# Polar metabolites in raw Cavendish banana (Musa acuminata) pulp by negative-mode HILIC LC-MS

Cavendish bananas from grocery stores were peeled, and the pulp was freeze-dried and ground. Polar metabolites were profiled by HILIC mass spectrometry in negative ion mode. As bananas ripen, their starch is converted to sucrose, glucose and fructose.

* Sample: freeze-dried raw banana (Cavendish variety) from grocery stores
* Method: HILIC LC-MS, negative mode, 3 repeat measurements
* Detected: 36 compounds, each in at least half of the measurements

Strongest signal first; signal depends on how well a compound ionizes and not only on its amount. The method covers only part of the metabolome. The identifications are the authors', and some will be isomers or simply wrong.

| Molecule | Detected in |
| --- | --- |
| Malic acid | 3/3 |
| Sucrose | 3/3 |
| Glucose | 3/3 |
| Fructose | 3/3 |
| Threonic acid | 3/3 |
| Isocitric acid | 3/3 |
| 2-Isopropylmalic acid | 3/3 |
| alpha-Ketoglutaramate (tentative) | 3/3 |
| Malonic acid | 3/3 |
| 2,3-Dihydroxyisovaleric acid | 3/3 |
| 2-Hydroxyisovaleric acid | 3/3 |
| Isocitric lactone | 3/3 |
| Glyceric acid | 3/3 |
| Arabonic acid or Xylonic acid | 3/3 |
| 3-Hydroxy-3-methylglutaric acid | 3/3 |
| Shikimic acid | 3/3 |
| Guanosine | 3/3 |
| Methylsuccinic acid | 3/3 |
| Glucose 6-phosphate | 3/3 |
| 2,3-Dihydroxy-2-methylbutyric acid | 3/3 |
| 3-Deoxy-D-manno-octulosonic acid | 3/3 |
| 3-Methyl-2-oxobutanoic acid | 3/3 |
| Glucosamine 6-phosphate | 3/3 |
| Maleic acid | 3/3 |
| Tartronic acid | 3/3 |
| 2,4-Dihydroxybutyric acid | 3/3 |
| Dehydroascorbic acid | 3/3 |
| Glucuronic acid | 3/3 |
| Galactose 1-phosphate | 3/3 |
| UMP | 3/3 |
| UDP-glucose | 3/3 |
| 3-Methylglutaric acid or 2-Methylglutaric acid | 3/3 |
| Inositol 1-phosphate | 3/3 |
| Glutaric acid | 2/3 |
| 3-Methylglutaconic acid | 3/3 |
| UDP-galactose | 3/3 |

Malic acid and sucrose lead, followed by glucose and fructose, as expected for ripe pulp. Acids related to branched-chain amino acids, such as 2-isopropylmalic and 2-hydroxyisovaleric acid, are also detected; these are linked to the synthesis of banana aroma esters.